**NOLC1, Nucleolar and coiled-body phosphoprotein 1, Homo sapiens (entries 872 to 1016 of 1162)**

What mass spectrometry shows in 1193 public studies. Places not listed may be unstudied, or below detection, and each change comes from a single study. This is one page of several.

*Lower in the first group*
  human induced pluripotent stem cells differentiated into keratinocytes in culture | day 17 of differentiation vs day 0 | 2.9× (n=5)
  human KOLF2.1J iPSCs differentiated into neurons in culture | day 3 of neuronal differentiation vs undifferentiated iPSCs | 1.6× (n=5)
  human KOLF2.1J iPSCs differentiated into neurons in culture | day 7 of neuronal differentiation vs undifferentiated iPSCs | 4.9× (n=5)
  human KOLF2.1J iPSCs differentiated into neurons in culture | day 10 of neuronal differentiation vs undifferentiated iPSCs | 4.8× (n=5)
  human KOLF2.1J iPSCs differentiated into neurons in culture | day 14 of neuronal differentiation vs undifferentiated iPSCs | 4.6× (n=5); this study has 2 more such comparisons
  human Ff-I01 iPSCs differentiated into hepatocyte-like cells in 2D culture | day 4 of differentiation vs day 0 iPSCs | 1.4× (n=2)
  human Ff-I01 iPSCs differentiated into hepatocyte-like cells in 2D culture | day 9 of differentiation vs day 0 iPSCs | 1.6× (n=3)
  human Ff-I01 iPSCs differentiated into hepatocyte-like cells in 2D culture | day 11 of differentiation vs day 0 iPSCs | 1.7× (n=3)
  human Ff-I01 iPSCs differentiated into hepatocyte-like cells in 2D culture | day 13 of differentiation vs day 0 iPSCs | 1.7× (n=3); this study has 2 more such comparisons
  human jejunal enteroids derived from adult stem cells | apical-out suspension culture vs Matrigel culture, both in differentiation medium for 6 days | 9.5× (n=4)
  lysosomes isolated by Lyso-IP from human K562 CRISPRi cells (total lysosomal extract) | MYLIP knockdown vs non-targeting control | 1.6× (n=3)
  lysosomes isolated by Lyso-IP from human K562 CRISPRi cells (total lysosomal extract) | ATP6V1E1 knockdown vs non-targeting control | 1.9× (n=3)
  immortalized human KM155C25 skeletal muscle satellite cells | differentiation day 1 (24 h) vs proliferating myoblasts (day -1) | 1.3× (n=3)
  human LNCaP cells grown in charcoal-stripped serum medium | 10 nM R1881 vs ethanol vehicle | 1.9× (n=3)
  human LUHMES cells differentiated towards neurons in culture | day 15 of differentiation vs day 0, wild type | 3.3× (n=3)
  human MCF10A cells | TGF-β1 (10 days) vs untreated | 1.7× (n=2)
  human MCF7 breast cancer cells | STARD7 shRNA knockdown vs control shRNA | 2.7× (n=3)
  human MCF7 breast cancer cells | long-term estrogen-deprived (LTED) cells in their own estrogen-free medium vs parental cells in normal medium | 2.3× (n=3)
  human MCF7 breast cancer cells | long-term estrogen deprivation vs parental regular medium | 2.9× (n=3)
  human MDA-MB-231 breast cancer cells | palbociclib (7 days) vs DMSO, in serum-containing medium | 3.1× (n=2)
  human MDA-MB-231 breast cancer cells | palbociclib (7 days) vs DMSO, serum-free medium for the last 24 h | 2.2× (n=3)
  human MDA-MB-231 breast cancer cells vs human MCF-10A breast epithelial cells | MDA-MB-231 triple-negative breast cancer cells vs non-tumorigenic MCF-10A cells | 1.7× (n=9)
  human MOLM-14 acute myeloid leukemia cells | crenolanib plus HPI-1 combination vs DMSO control | 1.4× (n=3)
  human iPSC-derived patterned motor neurons | differentiation time point 10 vs time point 1 | 3.3× (n=2)
  human NCI-H510 small cell lung cancer cells with doxycycline-inducible ONECUT2 | ONECUT2 induction with doxycycline vs uninduced | 2× (n=4)
  3D neural stem cell spheroids derived from human SBAD2 iPSCs by neural induction vs human SBAD2 induced pluripotent stem cells | day 21 neural stem cells vs day 0 iPSCs | 3.1× (n=5)
  human OV231 ovarian cancer cells | wheldone (1 µM, 24 h) vs DMSO | 1.6× (n=3)
  human high-grade serous ovarian cancer cells | MEK inhibitor (72 h) vs DMSO | 1.7× (n=3)
  human PaTu-8902 pancreatic cancer cells | 5 uM brequinar (24 h) vs DMSO | 1.3× (n=3)
  human PC3 prostate cancer cells vs human RWPE-1 benign prostate epithelial cells | PC3 prostate cancer cells vs benign RWPE-1 cells, both in MEM | 3.4× (n=3)
  human prostate cancer cells | PDIA1 knockdown vs scrambled control | 3.8× (n=5)
  primary proximal tubular epithelial cells cultured from human kidney | hypoxia (1% O2, 24 h) vs normoxia (20% O2, 24 h) | 1.5× (n=3)
  human RD embryonal rhabdomyosarcoma cells | STAU1 knockdown vs control | 1.9× (n=3)
  human ReNcell neural stem cells differentiated into neurons | day 3 vs day 0 of neuronal induction, 2D culture | 2× (n=2)
  human ReNcell neural stem cells differentiated into neurons | day 8 vs day 0 of neuronal induction, 2D culture | 2.3× (n=2)
  human ReNcell neural stem cells differentiated into neurons | day 18 vs day 0 of neuronal induction, 2D culture | 2.2× (n=2)
  human ReNcell neural stem cells differentiated into neurons | day 3 vs day 0 of neuronal induction, 3D culture | 1.7× (n=2); this study has 2 more such comparisons
  human RPE1 cells arrested in G1 with palbociclib | palbociclib 6 days vs 2 days | 1.6× (n=3)
  human RPE1 cells arrested in G1 with palbociclib | palbociclib alone (enlarged) vs palbociclib plus Torin1 for 6 days | 1.4× (n=3)
  human SEM B-cell acute lymphoblastic leukemia cells carrying an auxin-inducible degron on CTCF | CTCF degradation by IAA (48 h) vs untreated | 1.5× (n=3)
  human SH-SY5Y neuroblastoma cells | retinoic acid (7 days) vs vehicle | 2× (n=3)
  human SH-SY5Y neuroblastoma cells | differentiated vs undifferentiated, wild type | 1.5× (n=3)
  human SH-SY5Y neuroblastoma cells | retinoic acid in 10% FBS for 6 days vs undifferentiated | 5.4× (n=3)
  human SH-SY5Y neuroblastoma cells | retinoic acid then retinoic acid plus TPA in 10% FBS for 6 days vs undifferentiated | 5.9× (n=3)
  human SH-SY5Y neuroblastoma cells | retinoic acid in 3% FBS for 6 days vs undifferentiated | 2.7× (n=3)
  human SH-SY5Y neuroblastoma cells | retinoic acid then retinoic acid plus TPA in 3% FBS for 6 days vs undifferentiated | 2.4× (n=3)
  full-thickness skin biopsies from leg wounds of healthy older adults | 7 days after wounding vs 1 day after wounding | 1.5× (n=14)
  human SU-DHL-6 diffuse large B cell lymphoma cells | EZH2 inhibitor vs DMSO | 3.7× (n=4)
  human SUM159 breast cancer cells | MZ1-resistant vs parental | 1.6× (n=4)
  PMA-differentiated human THP-1 macrophages vs human THP-1 cells | PMA-differentiated M0 macrophages vs undifferentiated THP-1 monocytes | 3× (n=3)
  human U1 promonocytic cells latently infected with HIV-1 | prostratin vs untreated | 1.6× (n=3)
  human U937 promonocytic cells | prostratin vs untreated | 1.4× (n=3)
  human U937 promonocytic cells | DON vs untreated | 1.3× (n=3)
  human U937 promonocytic cells | DON plus prostratin vs untreated | 1.6× (n=3)
  human WI-38 fibroblast cells | aging vs control | 2.8×

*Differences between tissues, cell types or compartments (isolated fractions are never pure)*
  Homo sapiens | embryonal carcinoma cells vs foreskin fibroblasts | quantified only in EC cells (n=3)
  Homo sapiens A549 cells | late vs early endosomes, infected without amphotericin B | 2× lower (n=3)
  archival FFPE triple-negative breast cancer tissue, laser-microdissected cellular neighborhoods | immune-enriched vs tumor-enriched cellular neighborhood | 2.3× lower (n=4)
  Homo sapiens | cancer-associated fibroblasts vs cancer cell lines | 3.2× lower (n=3)
  Homo sapiens CD4+ T cells | nucleus vs cytosol, resting cells | 12× higher (n=3)
  cortical brain tissue of healthy adult humans | isolated cerebral vessels vs bulk cortical tissue | 2.1× higher (n=4)
  Homo sapiens cultured cells | nucleus vs cytoplasm in mock-infected cells | 38× higher (n=4)
  Homo sapiens | cultured fibroblasts vs cultured keratinocytes | 4.7× lower (n=5)
  conditioned medium of human DiFi colorectal cancer cells | supermeres vs extracellular vesicle pellet, 2D culture | quantified only in Supermere 2D (n=3)
  Homo sapiens | embryonic stem cells vs foreskin fibroblasts | quantified only in hESCs (n=3)
  laser-microdissected epithelial cells from human fallopian tube lesions and high-grade serous carcinoma | FOXJ1-positive vs FOXJ1-negative epithelium | 2× lower (n=25)
  Homo sapiens | fibroblasts vs embryonic stem cells | 3.3× lower (n=3)
  Homo sapiens | fibroblasts vs iPSCs | 2.9× lower (n=3)
  Homo sapiens | foreskin fibroblasts vs H9 embryonic stem cells | 2.1× lower (n=3)
  Homo sapiens | foreskin fibroblasts vs HS980 embryonic stem cells | 2.4× lower (n=3)
  Homo sapiens foreskin fibroblasts | nuclear vs cytoplasmic fraction, mock-infected | 10× higher (n=3)
  Homo sapiens HEK293F cells | nuclear fraction vs cytoplasmic fraction | 6.8× higher (n=4)
  human HEK293T cells expressing cleavable epitope-tagged REEP5 | microsomes vs cell lysate | 1.7× lower (n=3)
  human HEK293T cells expressing cleavable epitope-tagged SEC61b | microsomes vs cell lysate | 2× lower (n=3)
  Homo sapiens | HT-29 cells vs iPSCs | 1.4× higher (n=3)
  Homo sapiens | Huh-7 Lunet hepatoma cells vs HEK293 cells | 1.5× lower (n=4)
  Homo sapiens | HUVECs vs iPSCs | 3.9× lower (n=3)
  Homo sapiens iPSC-derived cortical neurons | neurites vs somata, wild-type ZNF804A | 1.8× lower (n=5)
  extracellular vesicles from conditioned medium of human Jurkat cells | 100,000 g pellet vs 10,000 g pellet | 3.8× lower (n=3)
  Homo sapiens | KURAMOCHI vs OVSAHO cells | 2.7× lower (n=6)
  Homo sapiens | KURAMOCHI vs NIHOVCAR3 cells | 2.3× lower (n=6)
  Homo sapiens | KURAMOCHI vs CAOV3 cells | 1.9× lower (n=6)
  Homo sapiens | MCF-7 vs HEK293 cells | 1.6× lower (n=3)
  extracellular vesicles from human MDA-MB-231 breast cancer cells | MoVes vs small EVs | 7.5× lower (n=3)
  Homo sapiens | monocytes vs CD8+ T cells | 2.8× lower (n=4)
  human neural stem cells | nucleus vs whole cell input | 7.6× higher (n=4)
  human neural stem cells | nucleus vs cytosol | 9.6× higher (n=4)
  Homo sapiens | PC3 vs 22RV1 cells, both vehicle controls in full medium | 2.5× lower (n=2)
  Homo sapiens | RKO cells vs iPSCs | 1.7× lower (n=3)
  human SW480 colorectal cancer cells | small extracellular vesicles vs cell lysate | quantified only in SW480 lysate (n=3)
  human SW620 colorectal cancer cells | small membrane-bound remnants vs cell lysate | 3.2× lower (n=3)
  Homo sapiens | fibroblast-like synoviocytes vs mesenchymal stromal cells | 2.3× lower (n=5)

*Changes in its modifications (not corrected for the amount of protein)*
  K110 acetylation (Q14978): human HAP1 cells | MS-275 (3 µM, 6 h) vs untreated | 1.9× higher (n=3)
  K110 acetylation (Q14978): human HAP1 cells | MS-275 (3 µM, 24 h) vs untreated | 2.4× higher (n=3)
  K110 acetylation (Q14978): human HAP1 cells | HDAC3 knockout with catalytically inactive HDAC3 vs wild type | 1.5× higher (n=3)
  K155 acetylation (Q14978): human HAP1 cells | HDAC3 knockout with catalytically inactive HDAC3 vs wild type | 2.1× higher (n=3)
  K158 acetylation (Q14978): human HAP1 cells | MS-275 (3 µM, 24 h) vs untreated | 1.6× higher (n=3)
  K158 acetylation (Q14978): human HAP1 cells | HDAC3 knockout with catalytically inactive HDAC3 vs wild type | 2.2× higher (n=3)
  K197 acetylation (Q14978): human HAP1 cells | MS-275 (3 µM, 24 h) vs untreated | 1.8× higher (n=3)
  K197 acetylation (Q14978): human HAP1 cells | HDAC3 knockout with catalytically inactive HDAC3 vs wild type | 1.8× higher (n=3)
  K342 acetylation (Q14978): human HAP1 cells | HDAC3 knockout with catalytically inactive HDAC3 vs wild type | 1.5× higher (n=3)
  K347 acetylation (Q14978): human HAP1 cells | MS-275 (3 µM, 24 h) vs untreated | 1.5× higher (n=3)
  K347 acetylation (Q14978): human HAP1 cells | HDAC3 knockout with catalytically inactive HDAC3 vs wild type | 1.6× higher (n=3)
  K396 acetylation (Q14978): human HAP1 cells | MS-275 (3 µM, 24 h) vs untreated | 1.4× higher (n=3)
  K396 acetylation (Q14978): human HAP1 cells | HDAC3 knockout with catalytically inactive HDAC3 vs wild type | 2× higher (n=3)
  K396 acetylation (Q14978): human JJN3 multiple myeloma cells | KANSL2 knockout vs wild type | 1.5× higher (n=4)
  K401 acetylation (Q14978): human HAP1 cells | HDAC3 knockout with catalytically inactive HDAC3 vs wild type | 1.6× higher (n=3)
  K415 acetylation (Q14978): human HAP1 cells | HDAC3 knockout with catalytically inactive HDAC3 vs wild type | 1.6× higher (n=3)
  K415 acetylation (Q14978): human JJN3 multiple myeloma cells | KANSL2 knockout vs wild type | 1.4× higher (n=4)
  K446 acetylation (Q14978): human HAP1 cells | HDAC3 knockout with catalytically inactive HDAC3 vs wild type | 1.8× higher (n=3)
  K487 acetylation (Q14978): human HAP1 cells | HDAC3 knockout with catalytically inactive HDAC3 vs wild type | 1.5× higher (n=3)
  K505 acetylation (Q14978): human HAP1 cells | MS-275 (3 µM, 24 h) vs untreated | 1.4× higher (n=3)
  K579 acetylation (Q14978): human HAP1 cells | MS-275 (3 µM, 24 h) vs untreated | 1.9× higher (n=3)
  K579 acetylation (Q14978): human HAP1 cells | HDAC3 knockout with catalytically inactive HDAC3 vs wild type | 1.4× higher (n=3)
  K604 acetylation (Q14978): human HAP1 cells | MS-275 (3 µM, 24 h) vs untreated | 1.3× higher (n=3)
  K76 acetylation (Q14978): human HAP1 cells | MS-275 (3 µM, 24 h) vs untreated | 1.6× higher (n=3)
  K76 acetylation (Q14978): human HAP1 cells | HDAC3 knockout with catalytically inactive HDAC3 vs wild type | 2.1× higher (n=3)
  K76 acetylation (Q14978): human JJN3 multiple myeloma cells | KANSL2 knockout vs wild type | 1.3× higher (n=4)
  S132 phosphorylation (Q14978): human MM.1S multiple myeloma cells | 18 nM carfilzomib (24 h) vs DMSO | 38× higher (n=3)
  S169 phosphorylation (Q14978): human MM.1S multiple myeloma cells | z-VAD-FMK added to carfilzomib vs carfilzomib alone | 7.7× lower (n=3)
  S267 and/or S270 phosphorylation (Q14978): human PANC-1 pancreatic carcinoma cells | vvDD-IL2 vaccinia virus infection vs mock | 2.4× lower (n=4)
  S271 and/or S272 phosphorylation (Q14978): human PANC-1 pancreatic carcinoma cells | vvDD-IL2 vaccinia virus infection vs mock | 2× lower (n=4)
  S303 phosphorylation (Q14978): human PANC-1 pancreatic carcinoma cells | vvDD-IL2 vaccinia virus infection vs mock | 1.4× lower (n=4)
  S303 phosphorylation (Q14978): human SW-480 colorectal adenocarcinoma cells | LB-100 (4 µM, 12 h) vs untreated | 5.3× higher (n=4)
  S397 phosphorylation (Q14978): human A549 cells | HBSS starvation (1 h) vs fed DMEM | 2× lower (n=6)
  S397 phosphorylation (Q14978): human BL-2 Burkitt lymphoma cells | 30 min anti-IgM stimulation vs unstimulated, both with DMSO solvent | 4.3× lower (n=2)
  S397 phosphorylation (Q14978): human DLD-1 cells | 10% serum (10 min) vs untreated | 1.8× lower (n=4)
  S397 phosphorylation (Q14978): human HCT116 cells | Salmonella infection (30 min) vs uninfected | 2.5× lower (n=3)
  S397 phosphorylation (Q14978): human HCT116 cells | Salmonella infection (2 h) vs uninfected | 3.2× lower (n=3)
  S397 phosphorylation (Q14978): human MCF-7 breast cancer cells | FGF4 (1 h) vs untreated | 2.8× lower (n=3)
  S397 phosphorylation (Q14978): human MCF7 breast cancer cells | long-term estrogen-deprived (LTED) cells in their own estrogen-free medium vs parental cells in normal medium | 4.5× lower (n=3)
  S397 phosphorylation (Q14978): human MIA PaCa-2 pancreatic cancer cells | MRTX1257 (24 h) vs DMSO | 2.5× lower (n=4)
  S397 phosphorylation (Q14978): human PANC-1 pancreatic carcinoma cells | vvDD-IL2 vaccinia virus infection vs mock | 1.9× lower (n=4)
  S397 phosphorylation (Q14978): human pancreatic ductal adenocarcinoma cells | copanlisib plus subasumstat (24 h) vs vehicle control (24 h) | 3.4× lower (n=3)
  S397 phosphorylation (Q14978): human pluripotent stem cells differentiating into cerebral organoids | 4 days vs 0 min of differentiation | 2× lower (n=4)
  S397 phosphorylation (Q14978): human pluripotent stem cells differentiating into cerebral organoids | 8 days vs 0 min of differentiation | 2× lower (n=4)
  S397 phosphorylation (Q14978): human SW-480 colorectal adenocarcinoma cells | LB-100 (4 µM, 12 h) vs untreated | 3.7× higher (n=4)
  S397 phosphorylation (Q14978): human SW837 colorectal cancer cells | MRTX1257 (72 h) vs DMSO | 2.3× lower (n=4)
  S432 phosphorylation (Q14978): human pancreatic ductal adenocarcinoma cells | copanlisib (24 h) vs vehicle control (24 h) | 2.2× lower (n=3)
  S433 phosphorylation (Q14978): human pancreatic ductal adenocarcinoma cells | copanlisib (24 h) vs vehicle control (24 h) | 2× lower (n=3)
  S433 phosphorylation (Q14978): human pancreatic ductal adenocarcinoma cells | copanlisib plus subasumstat (24 h) vs vehicle control (24 h) | 1.7× lower (n=3)
  S456 phosphorylation (Q14978): human D425 medulloblastoma cells | Prostetin (250 nM, 1 h) vs DMSO, both stimulated with bFGF | 1.6× lower (n=3)
  S456 phosphorylation (Q14978): human HCT116 cells | Salmonella infection for 2 h vs 30 min | 1.6× lower (n=3)
  S456 phosphorylation (Q14978): human retinal pigment epithelial cells | USP7 inhibitor (4 h) vs untreated | 3.9× higher (n=2)
  S508 phosphorylation (Q14978): human A549 cells | HBSS starvation (1 h) vs fed DMEM | 2.1× lower (n=6)